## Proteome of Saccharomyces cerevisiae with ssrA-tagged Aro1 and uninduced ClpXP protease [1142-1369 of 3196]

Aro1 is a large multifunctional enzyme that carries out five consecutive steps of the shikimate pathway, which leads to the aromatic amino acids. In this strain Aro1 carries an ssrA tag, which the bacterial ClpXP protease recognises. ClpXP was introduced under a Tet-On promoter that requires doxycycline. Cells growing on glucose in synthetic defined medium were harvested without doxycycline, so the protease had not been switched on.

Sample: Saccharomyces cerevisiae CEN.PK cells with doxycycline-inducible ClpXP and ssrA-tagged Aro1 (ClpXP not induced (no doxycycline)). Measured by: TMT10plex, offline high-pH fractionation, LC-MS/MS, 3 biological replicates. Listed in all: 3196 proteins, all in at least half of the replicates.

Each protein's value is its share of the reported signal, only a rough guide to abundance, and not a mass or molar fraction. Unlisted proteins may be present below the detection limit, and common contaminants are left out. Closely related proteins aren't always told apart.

| gene | protein name | abundance (%) |
| --- | --- | --- |
| YLR287C | Uncharacterized protein YLR287C | 0.019 |
| KRE33 | RNA cytidine acetyltransferase | 0.019 |
| RSC9 | Chromatin structure-remodeling complex subunit RSC9 | 0.019 |
| RSM28 | Small ribosomal subunit protein mS46 | 0.019 |
| SFB2 | SED5-binding protein 2 | 0.019 |
| DEG1 | tRNA pseudouridine(38/39) synthase | 0.019 |
| NSA2 | Ribosome biogenesis protein NSA2 | 0.019 |
| MRPL1 | Large ribosomal subunit protein uL1m | 0.019 |
| MIC60 | MICOS complex subunit MIC60 | 0.019 |
| FUR1 | Uracil phosphoribosyltransferase | 0.019 |
| SFB3 | SED5-binding protein 3 | 0.019 |
| EPS1 | ER-retained PMA1-suppressing protein 1 | 0.019 |
| PSP2 | Protein PSP2 | 0.019 |
| MRPL28 | Large ribosomal subunit protein mL40 | 0.019 |
| JIP5 | WD repeat-containing protein JIP5 | 0.019 |
| IOC2 | ISWI one complex protein 2 | 0.019 |
| LNP1 | Endoplasmic reticulum junction formation protein lunapark | 0.019 |
| POM152 | Nucleoporin POM152 | 0.019 |
| TMA46 | Translation machinery-associated protein 46 | 0.019 |
| TOS1 | Probable circularly permuted 1,3-beta-glucanase TOS1 | 0.019 |
| HEM2 | Delta-aminolevulinic acid dehydratase | 0.019 |
| DNF2 | Phospholipid-transporting ATPase DNF2 | 0.019 |
| FTH1 | Iron transporter FTH1 | 0.019 |
| TMA16 | Translation machinery-associated protein 16 | 0.019 |
| SUL2 | Sulfate permease 2 | 0.019 |
| ERG5 | C-22 sterol desaturase ERG5 | 0.019 |
| STF1 | F(1)-ATPase inhibitor STF1, mitochondrial | 0.019 |
| TKL2 | Transketolase 2 | 0.019 |
| QNS1 | Glutamine-dependent NAD(+) synthetase | 0.019 |
| SLM1 | Phosphatidylinositol 4,5-bisphosphate-binding protein SLM1 | 0.019 |
| RER1 | Protein RER1 | 0.019 |
| FRA1 | Putative Xaa-Pro aminopeptidase FRA1 | 0.019 |
| STE4 | Guanine nucleotide-binding protein subunit beta | 0.019 |
| BGL2 | Glucan 1,3-beta-glucosidase | 0.018 |
| UBX3 | UBX domain-containing protein 3 | 0.018 |
| NUP159 | Nucleoporin NUP159 | 0.018 |
| INO80 | Chromatin-remodeling ATPase INO80 | 0.018 |
| ELF1 | Transcription elongation factor 1 | 0.018 |
| GLE2 | mRNA export factor GLE2 | 0.018 |
| GTR1 | GTP-binding protein GTR1 | 0.018 |
| MET13 | Methylenetetrahydrofolate reductase 2 | 0.018 |
| VMA6 | V-type proton ATPase subunit d | 0.018 |
| UBA4 | Adenylyltransferase and sulfurtransferase UBA4 | 0.018 |
| ECM4 | Glutathione S-transferase omega-like 2 | 0.018 |
| NHP10 | Non-histone protein 10 | 0.018 |
| YPT7 | Ypt/Rab-type GTPase YPT7 | 0.018 |
| CDC37 | Hsp90 co-chaperone Cdc37 | 0.018 |
| UTP9 | U3 small nucleolar RNA-associated protein 9 | 0.018 |
| YCS4 | Condensin complex subunit 1 | 0.018 |
| PRO1 | Glutamate 5-kinase | 0.018 |
| MAK11 | Protein MAK11 | 0.018 |
| PDX1 | Pyruvate dehydrogenase complex protein X component, mitochondrial | 0.018 |
| SEC6 | Exocyst complex component SEC6 | 0.018 |
| GCN20 | Protein GCN20 | 0.018 |
| APE4 | Aspartyl aminopeptidase 4 | 0.018 |
| BUD3 | Bud site selection protein 3 | 0.018 |
| DIC1 | Mitochondrial dicarboxylate transporter | 0.018 |
| RPN1 | 26S proteasome regulatory subunit RPN1 | 0.018 |
| MRPS18 | Small ribosomal subunit protein uS11m | 0.018 |
| GUP1 | Membrane-bound O-acyltransferase GUP1 | 0.018 |
| YML082W | Putative cystathionine gamma-synthase YML082W | 0.018 |
| GLY1 | Low specificity L-threonine aldolase | 0.018 |
| ACH1 | Acetyl-CoA hydrolase | 0.018 |
| RAP1 | DNA-binding protein RAP1 | 0.018 |
| MUP1 | High-affinity methionine permease | 0.018 |
| HEM14 | Protoporphyrinogen oxidase | 0.018 |
| VPS75 | Vacuolar protein sorting-associated protein 75 | 0.018 |
| LAG1 | Ceramide synthase LAG1 | 0.018 |
| IES1 | Ino eighty subunit 1 | 0.018 |
| PRP39 | Pre-mRNA-processing factor 39 | 0.018 |
| BNI1 | Protein BNI1 | 0.017 |
| OST3 | Dolichyl-diphosphooligosaccharide--protein glycosyltransferase subunit 3 | 0.017 |
| MET8 | Siroheme biosynthesis protein MET8 | 0.017 |
| GIR2 | Protein GIR2 | 0.017 |
| SCW10 | Probable family 17 glucosidase SCW10 | 0.017 |
| RKM4 | Ribosomal lysine N-methyltransferase 4 | 0.017 |
| KES1 | Oxysterol-binding protein homolog 4 | 0.017 |
| YRB2 | Ran-specific GTPase-activating protein 2 | 0.017 |
| IVY1 | Protein IVY1 | 0.017 |
| VMA22 | Vacuolar ATPase assembly protein VMA22 | 0.017 |
| KEL3 | Kelch repeat-containing protein 3 | 0.017 |
| MLP1 | Protein MLP1 | 0.017 |
| SER1 | Phosphoserine aminotransferase | 0.017 |
| PRP6 | Pre-mRNA-splicing factor 6 | 0.017 |
| SPB4 | ATP-dependent rRNA helicase SPB4 | 0.017 |
| TFG1 | Transcription initiation factor IIF subunit alpha | 0.017 |
| TNA1 | High-affinity nicotinic acid transporter | 0.017 |
| DCP2 | m7GpppN-mRNA hydrolase | 0.017 |
| PRP42 | U1 small nuclear ribonucleoprotein component PRP42 | 0.017 |
| ARO7 | Chorismate mutase | 0.017 |
| CPR1 | Peptidyl-prolyl cis-trans isomerase | 0.017 |
| ROX3 | Mediator of RNA polymerase II transcription subunit 19 | 0.017 |
| SEC23 | Protein transport protein SEC23 | 0.017 |
| SRP101 | Signal recognition particle receptor subunit alpha homolog | 0.017 |
| ALG11 | GDP-Man:Man(3)GlcNAc(2)-PP-Dol alpha-1,2-mannosyltransferase | 0.017 |
| PRO3 | Pyrroline-5-carboxylate reductase | 0.017 |
| NUP120 | Nucleoporin NUP120 | 0.017 |
| BUD27 | Bud site selection protein 27 | 0.017 |
| SCC4 | MAU2 chromatid cohesion factor homolog | 0.017 |
| SAM2 | S-adenosylmethionine synthase 2 | 0.017 |
| REI1 | Cytoplasmic 60S subunit biogenesis factor REI1 | 0.017 |
| NOT5 | General negative regulator of transcription subunit 5 | 0.017 |
| LOC1 | 60S ribosomal subunit assembly/export protein LOC1 | 0.017 |
| DRS2 | Phospholipid-transporting ATPase DRS2 | 0.017 |
| APN1 | Apurinic-apyrimidinic endonuclease 1 | 0.017 |
| RIX7 | Ribosome biogenesis ATPase RIX7 | 0.017 |
| SPC110 | Spindle pole body component 110 | 0.017 |
| BBC1 | Myosin tail region-interacting protein MTI1 | 0.017 |
| YPL150W | Putative serine/threonine-protein kinase YPL150W | 0.017 |
| YDR514C | Uncharacterized protein YDR514C | 0.017 |
| PST1 | Cell wall mannoprotein PST1 | 0.017 |
| SRP1 | Importin subunit alpha | 0.017 |
| RKR1 | E3 ubiquitin-protein ligase listerin | 0.017 |
| SEC17 | Alpha-soluble NSF attachment protein | 0.017 |
| IPI3 | Pre-rRNA-processing protein IPI3 | 0.017 |
| DPL1 | Sphingosine-1-phosphate lyase | 0.017 |
| PIC2 | Mitochondrial phosphate carrier protein 2 | 0.017 |
| CFT2 | Cleavage factor two protein 2 | 0.017 |
| KTI12 | Protein KTI12 | 0.017 |
| FTR1 | Plasma membrane iron permease | 0.017 |
| SGT1 | Protein SGT1 | 0.017 |
| PYC1 | Pyruvate carboxylase 1 | 0.017 |
| FOL2 | GTP cyclohydrolase 1 | 0.017 |
| LAP2 | Leucine aminopeptidase 2 | 0.017 |
| ULP1 | Ubiquitin-like-specific protease 1 | 0.017 |
| SXM1 | Importin beta SMX1 | 0.017 |
| AIP1 | Actin-interacting protein 1 | 0.017 |
| MCP2 | ABC1 family protein MCP2 | 0.017 |
| EMP24 | Endosomal protein P24B | 0.016 |
| ABD1 | mRNA cap guanine-N(7) methyltransferase | 0.016 |
| MAG1 | DNA-3-methyladenine glycosylase | 0.016 |
| AKR1 | Palmitoyltransferase AKR1 | 0.016 |
| YKT6 | Synaptobrevin homolog YKT6 | 0.016 |
| UFD2 | E4 ubiquitin-protein ligase UFD2 | 0.016 |
| ELO1 | Fatty acid elongase 1 | 0.016 |
| MXR1 | Peptide methionine sulfoxide reductase | 0.016 |
| BIO2 | Biotin synthase, mitochondrial | 0.016 |
| SUA7 | Transcription initiation factor IIB | 0.016 |
| FUM1 | Fumarate hydratase, mitochondrial | 0.016 |
| YGP1 | Protein YGP1 | 0.016 |
| TIM9 | Mitochondrial import inner membrane translocase subunit TIM9 | 0.016 |
| MYO1 | Myosin-1 | 0.016 |
| MYO5 | Myosin-5 | 0.016 |
| DUG1 | Cys-Gly metallodipeptidase DUG1 | 0.016 |
| HAL9 | Halotolerance protein 9 | 0.016 |
| MET7 | Folylpolyglutamate synthase | 0.016 |
| OPI3 | Phosphatidyl-N-methylethanolamine N-methyltransferase | 0.016 |
| HAL5 | Serine/threonine-protein kinase HAL5 | 0.016 |
| LEM3 | Phospholipid-transporting ATPase accessory subunit LEM3 | 0.016 |
| IST2 | Increased sodium tolerance protein 2 | 0.016 |
| LCL2 | Long chronological lifespan protein 2 | 0.016 |
| GLO2 | Hydroxyacylglutathione hydrolase, cytoplasmic isozyme | 0.016 |
| SIN4 | Mediator of RNA polymerase II transcription subunit 16 | 0.016 |
| MMS1 | E3 ubiquitin-protein ligase linker protein MMS1 | 0.016 |
| BUB3 | Spindle assembly checkpoint protein BUB3 | 0.016 |
| PAP2 | Poly(A) RNA polymerase protein 2 | 0.016 |
| FOL1 | Folic acid synthesis protein FOL1 | 0.016 |
| PRP19 | Pre-mRNA-processing factor 19 | 0.016 |
| FAT1 | Very long-chain fatty acid transport protein | 0.016 |
| YJL068C | S-formylglutathione hydrolase | 0.016 |
| PHO91 | Low-affinity phosphate transporter PHO91 | 0.016 |
| MRPL8 | Large ribosomal subunit protein bL17m | 0.016 |
| PRP28 | Pre-mRNA-splicing ATP-dependent RNA helicase PRP28 | 0.016 |
| SET2 | Histone-lysine N-methyltransferase, H3 lysine-36 specific | 0.016 |
| AFG3 | Mitochondrial inner membrane m-AAA protease component YTA10 | 0.016 |
| SDA1 | Protein SDA1 | 0.016 |
| AAH1 | Adenine deaminase | 0.016 |
| ITR1 | Myo-inositol transporter 1 | 0.016 |
| RPS0A | Small ribosomal subunit protein uS2A | 0.016 |
| ERJ5 | ER-localized J domain-containing protein 5 | 0.016 |
| GGA1 | ADP-ribosylation factor-binding protein GGA1 | 0.016 |
| UGA2 | Succinate-semialdehyde dehydrogenase [NADP(+)] | 0.016 |
| EMA19 | Efficient mitochondria targeting-associated protein 19 | 0.016 |
| LSM7 | LSM complex subunit LSM7 | 0.016 |
| GPD1 | Glycerol-3-phosphate dehydrogenase [NAD(+)] 1 | 0.015 |
| CBP3 | Protein CBP3, mitochondrial | 0.015 |
| ARH1 | Probable NADPH:adrenodoxin oxidoreductase, mitochondrial | 0.015 |
| MRP4 | Small ribosomal subunit protein uS2m | 0.015 |
| KCS1 | Inositol hexakisphosphate kinase 1 | 0.015 |
| MRPL40 | Large ribosomal subunit protein uL24m | 0.015 |
| PGM2 | Phosphoglucomutase 2 | 0.015 |
| COA6 | Cytochrome c oxidase assembly factor 6 | 0.015 |
| ASG1 | Activator of stress genes 1 | 0.015 |
| DCK1 | DOCK-like protein 1 | 0.015 |
| SSQ1 | Iron-sulfur cluster biogenesis chaperone, mitochondrial | 0.015 |
| MVP1 | Sorting nexin MVP1 | 0.015 |
| ATP2 | ATP synthase subunit beta, mitochondrial | 0.015 |
| MRPL19 | Large ribosomal subunit protein uL11m | 0.015 |
| GNT1 | Glucose N-acetyltransferase 1 | 0.015 |
| GLC7 | Serine/threonine-protein phosphatase PP1-2 | 0.015 |
| MDL1 | ATP-dependent permease MDL1, mitochondrial | 0.015 |
| HSM3 | DNA mismatch repair protein HSM3 | 0.015 |
| MET12 | Methylenetetrahydrofolate reductase 1 | 0.015 |
| LEU4 | 2-isopropylmalate synthase | 0.015 |
| PAP1 | Poly(A) polymerase | 0.015 |
| GDH2 | NAD-specific glutamate dehydrogenase | 0.015 |
| TAP42 | Type 2A phosphatase-associated protein 42 | 0.015 |
| POM33 | Pore membrane protein of 33 kDa | 0.015 |
| OCT1 | Mitochondrial intermediate peptidase | 0.015 |
| COX7 | Cytochrome c oxidase subunit 7, mitochondrial | 0.015 |
| RLP24 | Ribosome biogenesis protein RLP24 | 0.015 |
| MRX1 | MIOREX complex component 1 | 0.015 |
| PDR1 | Transcription factor PDR1 | 0.015 |
| RPL33A | Large ribosomal subunit protein eL33A | 0.015 |
| YBR053C | Uncharacterized protein YBR053C | 0.015 |
| NAB3 | Nuclear polyadenylated RNA-binding protein 3 | 0.015 |
| ALE1 | Lysophospholipid acyltransferase | 0.015 |
| EIS1 | Eisosome protein 1 | 0.015 |
| MCM7 | DNA replication licensing factor MCM7 | 0.015 |
| COX9 | Cytochrome c oxidase subunit 9, mitochondrial | 0.015 |
| KAP120 | Importin beta-like protein KAP120 | 0.015 |
| YPT6 | GTP-binding protein YPT6 | 0.015 |
| UBA2 | Ubiquitin-activating enzyme E1-like | 0.015 |
| GCS1 | ADP-ribosylation factor GTPase-activating protein GCS1 | 0.015 |
| SMD2 | Small nuclear ribonucleoprotein Sm D2 | 0.015 |
| SFM1 | Protein arginine N-methyltransferase SFM1 | 0.015 |
| VPS74 | Vacuolar protein sorting-associated protein 74 | 0.015 |
| PRP9 | Pre-mRNA-splicing factor PRP9 | 0.015 |
| MSH6 | DNA mismatch repair protein MSH6 | 0.015 |
| MYO3 | Myosin-3 | 0.015 |
| EBS1 | Nonsense-mediated mRNA decay factor EBS1 | 0.015 |
| NCP1 | NADPH--cytochrome P450 reductase | 0.015 |
| UBX2 | UBX domain-containing protein 2 | 0.015 |
| SUI1 | Eukaryotic translation initiation factor eIF-1 | 0.015 |
| IPI1 | Pre-rRNA-processing protein IPI1 | 0.015 |
| TYW3 | tRNA wybutosine-synthesizing protein 3 | 0.015 |
| OSH7 | Oxysterol-binding protein homolog 7 | 0.015 |
| YCK2 | Casein kinase I homolog 2 | 0.014 |